**Colonic mucosal metabolites in germ-free mice immediately after acute restraint stress versus unstressed germ-free mice**

Adult male germ-free C57BL/6J mice were restrained for 15 minutes in a ventilated 50 mL tube and culled immediately, then compared with unstressed germ-free mice. Colonic mucosal scrapings were analysed by reversed-phase LC-MS in negative ion mode. Acute restraint activates the stress hormone axis and sympathetic nerves within minutes.

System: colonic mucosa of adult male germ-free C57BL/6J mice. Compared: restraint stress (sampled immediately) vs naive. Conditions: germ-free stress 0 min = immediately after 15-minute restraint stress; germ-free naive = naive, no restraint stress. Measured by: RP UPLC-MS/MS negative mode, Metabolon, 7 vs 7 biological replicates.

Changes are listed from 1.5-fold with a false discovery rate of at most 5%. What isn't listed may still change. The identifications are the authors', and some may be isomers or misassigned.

Of 269 compounds tested, 3 were higher and none lower in “germ-free stress 0 min” than in “germ-free naive”.

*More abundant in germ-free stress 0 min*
- Hexanoylglycine	4.7-fold
- Phenylacetylglycine	2.7-fold
- Isovalerylglycine	2.4-fold

The three rises are all acylglycines, conjugates of glycine with short or medium-chain acyl groups formed by the host enzyme glycine N-acyltransferase. Hexanoylglycine also rises after stress in conventional and colonized mice, and phenylacetylglycine rises in colonized mice, so the response does not require a microbiota. Phenylacetylglycine stays low overall in germ-free mice, however, because its precursor is mainly bacterial.